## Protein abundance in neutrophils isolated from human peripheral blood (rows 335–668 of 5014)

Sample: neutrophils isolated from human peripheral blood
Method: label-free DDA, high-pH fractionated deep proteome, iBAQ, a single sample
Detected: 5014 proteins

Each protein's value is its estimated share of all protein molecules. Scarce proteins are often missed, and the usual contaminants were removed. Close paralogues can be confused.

| rank | symbol | protein | amount (%) |
| --- | --- | --- | --- |
| 335 | TPD52L2 | Tumor protein D54 | 0.029 |
| 336 | GBE1 | 1,4-alpha-glucan-branching enzyme | 0.029 |
| 337 | KPNB1 | Importin subunit beta-1 | 0.029 |
| 338 | CORO1C | Coronin-1C | 0.029 |
| 339 | SNRPD2 | Small nuclear ribonucleoprotein Sm D2 | 0.029 |
| 340 | ZYX | Zyxin | 0.029 |
| 341 | C5AR1 | C5a anaphylatoxin chemotactic receptor 1 | 0.029 |
| 342 | EIF4A1 | Eukaryotic initiation factor 4A-I | 0.028 |
| 343 | MAPK1 | Mitogen-activated protein kinase 1 | 0.028 |
| 344 | TF | Serotransferrin | 0.028 |
| 345 | RPS4X | Small ribosomal subunit protein eS4, X isoform | 0.028 |
| 346 | CRISP3 | Cysteine-rich secretory protein 3 | 0.028 |
| 347 | CTSC | Dipeptidyl peptidase 1 | 0.028 |
| 348 | EEF2 | Elongation factor 2 | 0.028 |
| 349 | LRRFIP1 | Leucine-rich repeat flightless-interacting protein 1 | 0.028 |
| 350 | PSME2 | Proteasome activator complex subunit 2 | 0.028 |
| 351 | SNRPD1 | Small nuclear ribonucleoprotein Sm D1 | 0.028 |
| 352 | SLC4A1 | Band 3 anion transport protein | 0.027 |
| 353 | PSMA1 | Proteasome subunit alpha type-1 | 0.027 |
| 354 | RSU1 | Ras suppressor protein 1 | 0.027 |
| 355 | OTUB1 | Ubiquitin thioesterase OTUB1 | 0.027 |
| 356 | ATP6V1A | V-type proton ATPase catalytic subunit A | 0.027 |
| 357 | HEBP2 | Heme-binding protein 2 | 0.027 |
| 358 | VPS29 | Vacuolar protein sorting-associated protein 29 | 0.027 |
| 359 | PTGES3 | Prostaglandin E synthase 3 | 0.027 |
| 360 | CCT8 | T-complex protein 1 subunit theta | 0.027 |
| 361 | AHCY | Adenosylhomocysteinase | 0.027 |
| 362 | H1-10 | Histone H1.10 | 0.027 |
| 363 | CTSZ | Cathepsin Z | 0.026 |
| 364 | SRSF2 | Serine/arginine-rich splicing factor 2 | 0.026 |
| 365 | PRKCSH | Glucosidase 2 subunit beta | 0.026 |
| 366 | SPTAN1 | Spectrin alpha chain, non-erythrocytic 1 | 0.026 |
| 367 | PGM2 | Phosphopentomutase | 0.026 |
| 368 | APOC2 | Apolipoprotein C-II | 0.026 |
| 369 | PPP2R1A | Serine/threonine-protein phosphatase 2A 65 kDa regulatory subunit A alpha isoform | 0.026 |
| 370 | RANBP1 | Ran-specific GTPase-activating protein | 0.026 |
| 371 | PSMA6 | Proteasome subunit alpha type-6 | 0.026 |
| 372 | MYDGF | Myeloid-derived growth factor | 0.026 |
| 373 | MDP1 | Magnesium-dependent phosphatase 1 | 0.025 |
| 374 | DNAJC5 | DnaJ homolog subfamily C member 5 | 0.025 |
| 375 | SNRPD3 | Small nuclear ribonucleoprotein Sm D3 | 0.025 |
| 376 | STK4 | Serine/threonine-protein kinase 4 | 0.025 |
| 377 | CLTC | Clathrin heavy chain 1 | 0.025 |
| 378 | PRKAR1A | cAMP-dependent protein kinase type I-alpha regulatory subunit | 0.025 |
| 379 | CPNE1 | Copine-1 | 0.025 |
| 380 | RPS14 | Small ribosomal subunit protein uS11 | 0.025 |
| 381 | ATP5PF | ATP synthase peripheral stalk subunit F6, mitochondrial | 0.025 |
| 382 | BLVRB | Flavin reductase (NADPH) | 0.025 |
| 383 | GNG5 | Guanine nucleotide-binding protein G(I)/G(S)/G(O) subunit gamma-5 | 0.024 |
| 384 | HNRNPH1 | Heterogeneous nuclear ribonucleoprotein H | 0.024 |
| 385 | RAD23B | UV excision repair protein RAD23 homolog B | 0.024 |
| 386 | FTL | Ferritin light chain | 0.024 |
| 387 | DNM2 | Dynamin-2 | 0.024 |
| 388 | BID | BH3-interacting domain death agonist | 0.024 |
| 389 | LILRA3 | Leukocyte immunoglobulin-like receptor subfamily A member 3 | 0.024 |
| 390 | ANXA7 | Annexin A7 | 0.024 |
| 391 | DES | Desmin | 0.024 |
| 392 | UBE2I | SUMO-conjugating enzyme UBC9 | 0.024 |
| 393 | SRSF1 | Serine/arginine-rich splicing factor 1 | 0.024 |
| 394 | FCER1G | High affinity immunoglobulin epsilon receptor subunit gamma | 0.024 |
| 395 | LSM8 | U6 snRNA-associated Sm-like protein LSm8 | 0.024 |
| 396 | MDH2 | Malate dehydrogenase, mitochondrial | 0.023 |
| 397 | RAB31 | Ras-related protein Rab-31 | 0.023 |
| 398 | LAMP1 | Lysosome-associated membrane glycoprotein 1 | 0.023 |
| 399 | NPC2 | NPC intracellular cholesterol transporter 2 | 0.023 |
| 400 | RPS18 | Small ribosomal subunit protein uS13 | 0.023 |
| 401 | PGLS | 6-phosphogluconolactonase | 0.023 |
| 402 | SFPQ | Splicing factor, proline- and glutamine-rich | 0.023 |
| 403 | PRCP | Lysosomal Pro-X carboxypeptidase | 0.023 |
| 404 | GANAB | Neutral alpha-glucosidase AB | 0.023 |
| 405 | MARCKS | Myristoylated alanine-rich C-kinase substrate | 0.023 |
| 406 | CD47 | Leukocyte surface antigen CD47 | 0.023 |
| 407 | ARRB2 | Beta-arrestin-2 | 0.023 |
| 408 | CEACAM1 | Cell adhesion molecule CEACAM1 | 0.023 |
| 409 | UBA1 | Ubiquitin-like modifier-activating enzyme 1 | 0.023 |
| 410 | ELOB | Elongin-B | 0.023 |
| 411 | RPL26 | Large ribosomal subunit protein uL24 | 0.022 |
| 412 | JPT1 | Jupiter microtubule associated homolog 1 | 0.022 |
| 413 | PLEK | Pleckstrin | 0.022 |
| 414 | HSD17B11 | Estradiol 17-beta-dehydrogenase 11 | 0.022 |
| 415 | OLR1 | Oxidized low-density lipoprotein receptor 1 | 0.022 |
| 416 | HSP90AB1 | Heat shock protein HSP 90-beta | 0.022 |
| 417 | PAK2 | Serine/threonine-protein kinase PAK 2 | 0.022 |
| 418 | SIRPA | Tyrosine-protein phosphatase non-receptor type substrate 1 | 0.022 |
| 419 | SAR1A | Small COPII coat GTPase SAR1A | 0.022 |
| 420 | PSMC6 | 26S proteasome regulatory subunit 10B | 0.022 |
| 421 | RPS6 | Small ribosomal subunit protein eS6 | 0.021 |
| 422 | OLFM4 | Olfactomedin-4 | 0.021 |
| 423 | HBD | Hemoglobin subunit delta | 0.021 |
| 424 | PSMB3 | Proteasome subunit beta type-3 | 0.021 |
| 425 | TP53I11 | Tumor protein p53-inducible protein 11 | 0.021 |
| 426 | NUTF2 | Nuclear transport factor 2 | 0.021 |
| 427 | NAPRT | Nicotinate phosphoribosyltransferase | 0.021 |
| 428 | RAB14 | Ras-related protein Rab-14 | 0.021 |
| 429 | GYS1 | Glycogen [starch] synthase, muscle | 0.021 |
| 430 | KCTD12 | BTB/POZ domain-containing protein KCTD12 | 0.021 |
| 431 | NPEPPS | Puromycin-sensitive aminopeptidase | 0.021 |
| 432 | GSTM1 | Glutathione S-transferase Mu 1 | 0.021 |
| 433 | PRAM1 | PML-RARA-regulated adapter molecule 1 | 0.021 |
| 434 | MSRA | Mitochondrial peptide methionine sulfoxide reductase | 0.02 |
| 435 | ARF4 | ADP-ribosylation factor 4 | 0.02 |
| 436 | CAPZA2 | F-actin-capping protein subunit alpha-2 | 0.02 |
| 437 | CAB39 | Calcium-binding protein 39 | 0.02 |
| 438 | RNPEP | Aminopeptidase B | 0.02 |
| 439 | RAB5C | Ras-related protein Rab-5C | 0.02 |
| 440 | WARS1 | Tryptophan--tRNA ligase, cytoplasmic | 0.02 |
| 441 | PSMB10 | Proteasome subunit beta type-10 | 0.02 |
| 442 | RAB8B | Ras-related protein Rab-8B | 0.02 |
| 443 | STXBP2 | Syntaxin-binding protein 2 | 0.02 |
| 444 | ACLY | ATP-citrate synthase | 0.02 |
| 445 | APOC3 | Apolipoprotein C-III | 0.02 |
| 446 | EEF1G | Elongation factor 1-gamma | 0.02 |
| 447 | FGL2 | Fibroleukin | 0.02 |
| 448 | ATP5F1D | ATP synthase F(1) complex subunit delta, mitochondrial | 0.02 |
| 449 | RALY | RNA-binding protein Raly | 0.02 |
| 450 | TMEM30A | Cell cycle control protein 50A | 0.02 |
| 451 | RPS8 | Small ribosomal subunit protein eS8 | 0.02 |
| 452 | SRI | Sorcin | 0.02 |
| 453 | RAB21 | Ras-related protein Rab-21 | 0.02 |
| 454 | GGH | Gamma-glutamyl hydrolase | 0.02 |
| 455 | MT-CO2 | Cytochrome c oxidase subunit 2 | 0.019 |
| 456 | NONO | Non-POU domain-containing octamer-binding protein | 0.019 |
| 457 | SULT1A1/SULT1A2 | Sulfotransferase 1A1 | 0.019 |
| 458 | DDX17 | Probable ATP-dependent RNA helicase DDX17 | 0.019 |
| 459 | RPS17 | Small ribosomal subunit protein eS17 | 0.019 |
| 460 | UBE2V2 | Ubiquitin-conjugating enzyme E2 variant 2 | 0.019 |
| 461 | ANPEP | Aminopeptidase N | 0.019 |
| 462 | SRGN | Serglycin | 0.019 |
| 463 | SQOR | Sulfide:quinone oxidoreductase, mitochondrial | 0.019 |
| 464 | PSMA4 | Proteasome subunit alpha type-4 | 0.019 |
| 465 | ERP44 | Endoplasmic reticulum resident protein 44 | 0.019 |
| 466 | ATP6V1G1 | V-type proton ATPase subunit G 1 | 0.019 |
| 467 | CCT2 | T-complex protein 1 subunit beta | 0.019 |
| 468 | FMNL1 | Formin-like protein 1 | 0.019 |
| 469 | IMPA1 | Inositol monophosphatase 1 | 0.019 |
| 470 | ST13/ST13P5/ST13P4 | Hsc70-interacting protein | 0.019 |
| 471 | MYCBP | c-Myc-binding protein | 0.019 |
| 472 | STX7 | Syntaxin-7 | 0.019 |
| 473 | PDCD10 | Programmed cell death protein 10 | 0.019 |
| 474 | VPS35 | Vacuolar protein sorting-associated protein 35 | 0.019 |
| 475 | RPS12 | Small ribosomal subunit protein eS12 | 0.019 |
| 476 | PTX3 | Pentraxin-related protein PTX3 | 0.018 |
| 477 | LMAN2 | Vesicular integral-membrane protein VIP36 | 0.018 |
| 478 | PSMB8 | Proteasome subunit beta type-8 | 0.018 |
| 479 | SLC25A5 | ADP/ATP translocase 2 | 0.018 |
| 480 | RAC1 | Ras-related C3 botulinum toxin substrate 1 | 0.018 |
| 481 | LYPLA1 | Acyl-protein thioesterase 1 | 0.018 |
| 482 | COX4I1 | Cytochrome c oxidase subunit 4 isoform 1, mitochondrial | 0.018 |
| 483 | ALDH3B1 | Aldehyde dehydrogenase family 3 member B1 | 0.018 |
| 484 | PFKL | ATP-dependent 6-phosphofructokinase, liver type | 0.018 |
| 485 | IMPDH2 | Inosine-5'-monophosphate dehydrogenase 2 | 0.018 |
| 486 | SNRPF | Small nuclear ribonucleoprotein F | 0.018 |
| 487 | RPL18 | Large ribosomal subunit protein eL18 | 0.018 |
| 488 | TMED10 | Transmembrane emp24 domain-containing protein 10 | 0.018 |
| 489 | ESD | S-formylglutathione hydrolase | 0.018 |
| 490 | NQO2 | Ribosyldihydronicotinamide dehydrogenase [quinone] | 0.018 |
| 491 | STX3 | Syntaxin-3 | 0.018 |
| 492 | FCAR | Immunoglobulin alpha Fc receptor | 0.018 |
| 493 | HVCN1 | Voltage-gated hydrogen channel 1 | 0.018 |
| 494 | MAPRE1 | Microtubule-associated protein RP/EB family member 1 | 0.018 |
| 495 | MTHFD1 | C-1-tetrahydrofolate synthase, cytoplasmic | 0.018 |
| 496 | TSTD1 | Thiosulfate:glutathione sulfurtransferase | 0.018 |
| 497 | CORO7 | Coronin-7 | 0.017 |
| 498 | RBP7 | Retinoid-binding protein 7 | 0.017 |
| 499 | GSTK1 | Glutathione S-transferase kappa 1 | 0.017 |
| 500 | PSMB9 | Proteasome subunit beta type-9 | 0.017 |
| 501 | BCAP31 | B-cell receptor-associated protein 31 | 0.017 |
| 502 | GNG10/DNAJC25 | Guanine nucleotide-binding protein G(I)/G(S)/G(O) subunit gamma-10 | 0.017 |
| 503 | ERO1A | ERO1-like protein alpha | 0.017 |
| 504 | RPS7 | Small ribosomal subunit protein eS7 | 0.017 |
| 505 | ARHGAP25 | Rho GTPase-activating protein 25 | 0.017 |
| 506 | RALB | Ras-related protein Ral-B | 0.017 |
| 507 | RPE | Ribulose-phosphate 3-epimerase | 0.017 |
| 508 | HNRNPU | Heterogeneous nuclear ribonucleoprotein U | 0.017 |
| 509 | CCT3 | T-complex protein 1 subunit gamma | 0.017 |
| 510 | TMOD3 | Tropomodulin-3 | 0.017 |
| 511 | DCTN2 | Dynactin subunit 2 | 0.017 |
| 512 | PSMD7 | 26S proteasome non-ATPase regulatory subunit 7 | 0.017 |
| 513 | RAB3D | Ras-related protein Rab-3D | 0.017 |
| 514 | LGALS1 | Galectin-1 | 0.017 |
| 515 | IFITM3/IFITM2/IFITM1 | Interferon-induced transmembrane protein 3 | 0.017 |
| 516 | SRP9 | Signal recognition particle 9 kDa protein | 0.017 |
| 517 | TUFM | Elongation factor Tu, mitochondrial | 0.017 |
| 518 | ARL6IP5 | PRA1 family protein 3 | 0.016 |
| 519 | DYSF | Dysferlin | 0.016 |
| 520 | APRT | Adenine phosphoribosyltransferase | 0.016 |
| 521 | ATP2A3 | Sarcoplasmic/endoplasmic reticulum calcium ATPase 3 | 0.016 |
| 522 | YIPF5 | Protein YIPF5 | 0.016 |
| 523 | PA2G4 | Proliferation-associated protein 2G4 | 0.016 |
| 524 | AKR1A1 | Aldo-keto reductase family 1 member A1 | 0.016 |
| 525 | CCT6A | T-complex protein 1 subunit zeta | 0.016 |
| 526 | PSMD9 | 26S proteasome non-ATPase regulatory subunit 9 | 0.016 |
| 527 | FGR | Tyrosine-protein kinase Fgr | 0.016 |
| 528 | RTN3 | Reticulon-3 | 0.016 |
| 529 | LST1 | Leukocyte-specific transcript 1 protein | 0.016 |
| 530 | VPS4B | Vacuolar protein sorting-associated protein 4B | 0.016 |
| 531 | SPTBN1 | Spectrin beta chain, non-erythrocytic 1 | 0.016 |
| 532 | UCHL3 | Ubiquitin carboxyl-terminal hydrolase isozyme L3 | 0.016 |
| 533 | CD44 | CD44 antigen | 0.016 |
| 534 | ATP6V1B2 | V-type proton ATPase subunit B, brain isoform | 0.016 |
| 535 | RPS23 | Small ribosomal subunit protein uS12 | 0.016 |
| 536 | SIGLEC5 | Sialic acid-binding Ig-like lectin 5 | 0.016 |
| 537 | ETHE1 | Persulfide dioxygenase ETHE1, mitochondrial | 0.016 |
| 538 | MYADM | Myeloid-associated differentiation marker | 0.016 |
| 539 | HADHB | Trifunctional enzyme subunit beta, mitochondrial | 0.016 |
| 540 | RPS3 | Small ribosomal subunit protein uS3 | 0.016 |
| 541 | NUDT5 | ADP-sugar pyrophosphatase | 0.016 |
| 542 | CCT4 | T-complex protein 1 subunit delta | 0.016 |
| 543 | SEC11A | Signal peptidase complex catalytic subunit SEC11A | 0.016 |
| 544 | ACSL1 | Long-chain-fatty-acid--CoA ligase 1 | 0.016 |
| 545 | OXSR1 | Serine/threonine-protein kinase OSR1 | 0.016 |
| 546 | WBP2 | WW domain-binding protein 2 | 0.016 |
| 547 | RPN1 | Dolichyl-diphosphooligosaccharide--protein glycosyltransferase subunit 1 | 0.016 |
| 548 | NAPA | Alpha-soluble NSF attachment protein | 0.016 |
| 549 | TAGLN2 | Transgelin-2 | 0.016 |
| 550 | ATP5ME | ATP synthase F(0) complex subunit e, mitochondrial | 0.016 |
| 551 | SPN | Leukosialin | 0.016 |
| 552 | YWHAQ | 14-3-3 protein theta | 0.016 |
| 553 | PLIN3 | Perilipin-3 | 0.016 |
| 554 | HLA-B | HLA class I histocompatibility antigen, B alpha chain | 0.016 |
| 555 | PTPRJ | Receptor-type tyrosine-protein phosphatase eta | 0.015 |
| 556 | HEXA | Beta-hexosaminidase subunit alpha | 0.015 |
| 557 | HMGA1 | High mobility group protein HMG-I/HMG-Y | 0.015 |
| 558 | APOBR | Apolipoprotein B receptor | 0.015 |
| 559 | PPP3R1 | Calcineurin subunit B type 1 | 0.015 |
| 560 | ICAM3 | Intercellular adhesion molecule 3 | 0.015 |
| 561 | RPS21 | Small ribosomal subunit protein eS21 | 0.015 |
| 562 | SEPTIN6 | Septin-6 | 0.015 |
| 563 | CZIB | CXXC motif containing zinc binding protein | 0.015 |
| 564 | KRAS | GTPase KRas | 0.015 |
| 565 | SEPTIN7 | Septin-7 | 0.015 |
| 566 | CCT5 | T-complex protein 1 subunit epsilon | 0.015 |
| 567 | COX5B | Cytochrome c oxidase subunit 5B, mitochondrial | 0.015 |
| 568 | NAT1 | Arylamine N-acetyltransferase 1 | 0.015 |
| 569 | XRCC5 | X-ray repair cross-complementing protein 5 | 0.015 |
| 570 | SLC2A3/SLC2A14 | Solute carrier family 2, facilitated glucose transporter member 3 | 0.015 |
| 571 | MYO1G | Unconventional myosin-Ig | 0.014 |
| 572 | ACTR2 |  | 0.014 |
| 573 | RASSF2 | Ras association domain-containing protein 2 | 0.014 |
| 574 | UNC13D | Protein unc-13 homolog D | 0.014 |
| 575 | BIN2 | Bridging integrator 2 | 0.014 |
| 576 | SSB | Lupus La protein | 0.014 |
| 577 | CMPK1 | UMP-CMP kinase | 0.014 |
| 578 | LRG1 | Leucine-rich alpha-2-glycoprotein | 0.014 |
| 579 | LBR | Delta(14)-sterol reductase LBR | 0.014 |
| 580 | RALA | Ras-related protein Ral-A | 0.014 |
| 581 | GM2A | Ganglioside GM2 activator | 0.014 |
| 582 | SMAP2 | Stromal membrane-associated protein 2 | 0.014 |
| 583 | EZR | Ezrin | 0.014 |
| 584 | PSMA3 | Proteasome subunit alpha type-3 | 0.014 |
| 585 | STIP1 | Stress-induced-phosphoprotein 1 | 0.014 |
| 586 | CHP1 | Calcineurin B homologous protein 1 | 0.014 |
| 587 | TOR1AIP1 | Torsin-1A-interacting protein 1 | 0.014 |
| 588 | SSR4 | Translocon-associated protein subunit delta | 0.014 |
| 589 | RPN2 | Dolichyl-diphosphooligosaccharide--protein glycosyltransferase subunit 2 | 0.014 |
| 590 | IQGAP2 | Ras GTPase-activating-like protein IQGAP2 | 0.014 |
| 591 | ATP6V0D1 | V-type proton ATPase subunit d 1 | 0.014 |
| 592 | HADHA | Trifunctional enzyme subunit alpha, mitochondrial | 0.014 |
| 593 | SEC22B | Vesicle-trafficking protein SEC22b | 0.014 |
| 594 | FDPS | Farnesyl pyrophosphate synthase | 0.014 |
| 595 | TMX1 | Thioredoxin-related transmembrane protein 1 | 0.014 |
| 596 | LPCAT2 | Lysophosphatidylcholine acyltransferase 2 | 0.013 |
| 597 | QPCT | Glutaminyl-peptide cyclotransferase | 0.013 |
| 598 | RNASET2 | Ribonuclease T2 | 0.013 |
| 599 | PHB1 | Prohibitin 1 | 0.013 |
| 600 | RAB24 | Ras-related protein Rab-24 | 0.013 |
| 601 | EIF1 | Eukaryotic translation initiation factor 1 | 0.013 |
| 602 | SUN2 | SUN domain-containing protein 2 | 0.013 |
| 603 | SF3B5 | Splicing factor 3B subunit 5 | 0.013 |
| 604 | SUMO1 | Small ubiquitin-related modifier 1 | 0.013 |
| 605 | BAX | Apoptosis regulator BAX | 0.013 |
| 606 | SLC25A24 | Mitochondrial adenyl nucleotide antiporter SLC25A24 | 0.013 |
| 607 | PSMD11 | 26S proteasome non-ATPase regulatory subunit 11 | 0.013 |
| 608 | ACTR1A | Alpha-centractin | 0.013 |
| 609 | BLVRA | Biliverdin reductase A | 0.013 |
| 610 | RAB6A | Ras-related protein Rab-6A | 0.013 |
| 611 | MPDU1 | Mannose-P-dolichol utilization defect 1 protein | 0.013 |
| 612 | CYCS | Cytochrome c | 0.013 |
| 613 | CRLF3 | Cytokine receptor-like factor 3 | 0.013 |
| 614 | GNS | N-acetylglucosamine-6-sulfatase | 0.013 |
| 615 | HSD17B12 | Very-long-chain 3-oxoacyl-CoA reductase | 0.013 |
| 616 | TPP1 | Tripeptidyl-peptidase 1 | 0.013 |
| 617 | ARHGAP45 | Rho GTPase-activating protein 45 | 0.013 |
| 618 | APEH | Acylamino-acid-releasing enzyme | 0.013 |
| 619 | NADK | NAD kinase | 0.013 |
| 620 | SYNGR2 | Synaptogyrin-2 | 0.013 |
| 621 | U2AF2 | Splicing factor U2AF 65 kDa subunit | 0.013 |
| 622 | OSTF1 | Osteoclast-stimulating factor 1 | 0.013 |
| 623 | HNRNPH3 | Heterogeneous nuclear ribonucleoprotein H3 | 0.013 |
| 624 | PARVG | Gamma-parvin | 0.013 |
| 625 | RPLP0/RPLP0P6 | Large ribosomal subunit protein uL10 | 0.013 |
| 626 | TCP1 | T-complex protein 1 subunit alpha | 0.013 |
| 627 | GLOD4 | Glyoxalase domain-containing protein 4 | 0.013 |
| 628 | MME | Neprilysin | 0.013 |
| 629 | FUBP1 | Far upstream element-binding protein 1 | 0.013 |
| 630 | TYMP | Thymidine phosphorylase | 0.013 |
| 631 | LILRB2 | Leukocyte immunoglobulin-like receptor subfamily B member 2 | 0.013 |
| 632 | PSMB1 | Proteasome subunit beta type-1 | 0.013 |
| 633 | HLA-A | HLA class I histocompatibility antigen, A alpha chain | 0.013 |
| 634 | ALDOC | Fructose-bisphosphate aldolase C | 0.013 |
| 635 | LRRC25 | Leucine-rich repeat-containing protein 25 | 0.013 |
| 636 | ADH5 | Alcohol dehydrogenase class-3 | 0.012 |
| 637 | RP2 | Protein XRP2 | 0.012 |
| 638 | NSF | Vesicle-fusing ATPase | 0.012 |
| 639 | TOLLIP | Toll-interacting protein | 0.012 |
| 640 | MARCKSL1 | MARCKS-related protein | 0.012 |
| 641 | ATP5PO | ATP synthase peripheral stalk subunit OSCP, mitochondrial | 0.012 |
| 642 | TMX4 | Thioredoxin-related transmembrane protein 4 | 0.012 |
| 643 | RAB11FIP1 | Rab11 family-interacting protein 1 | 0.012 |
| 644 | CHIT1 | Chitotriosidase-1 | 0.012 |
| 645 | GET3 | ATPase GET3 | 0.012 |
| 646 | PSMB7 | Proteasome subunit beta type-7 | 0.012 |
| 647 | RBM8A | RNA-binding protein 8A | 0.012 |
| 648 | ATP6V1C1 | V-type proton ATPase subunit C 1 | 0.012 |
| 649 | TMEM43 | Transmembrane protein 43 | 0.012 |
| 650 | ELMO1 | Engulfment and cell motility protein 1 | 0.012 |
| 651 | ACAT1 | Acetyl-CoA acetyltransferase, mitochondrial | 0.012 |
| 652 | RPS10-NUDT3 | Small ribosomal subunit protein eS10 | 0.012 |
| 653 | ATP5PD | ATP synthase peripheral stalk subunit d, mitochondrial | 0.012 |
| 654 | FEN1 | Flap endonuclease 1 | 0.012 |
| 655 | RPL15 | Large ribosomal subunit protein eL15 | 0.012 |
| 656 | CLTA | Clathrin light chain A | 0.012 |
| 657 | SASH3 | SAM and SH3 domain-containing protein 3 | 0.012 |
| 658 | FTH1 | Ferritin heavy chain | 0.012 |
| 659 | RPL28 | Large ribosomal subunit protein eL28 | 0.012 |
| 660 | SMARCB1 | SWI/SNF-related matrix-associated actin-dependent regulator of chromatin subfamily B member 1 | 0.012 |
| 661 | GNAS | Guanine nucleotide-binding protein G(s) subunit alpha isoforms short | 0.012 |
| 662 | GCLM | Glutamate--cysteine ligase regulatory subunit | 0.012 |
| 663 | FGG | Fibrinogen gamma chain | 0.012 |
| 664 | ARCN1 | Coatomer subunit delta | 0.012 |
| 665 | PSAP | Prosaposin | 0.012 |
| 666 | PRKCD | Protein kinase C delta type | 0.012 |
| 667 | PRKACB | cAMP-dependent protein kinase catalytic subunit beta | 0.012 |
| 668 | ME2 | NAD-dependent malic enzyme, mitochondrial | 0.011 |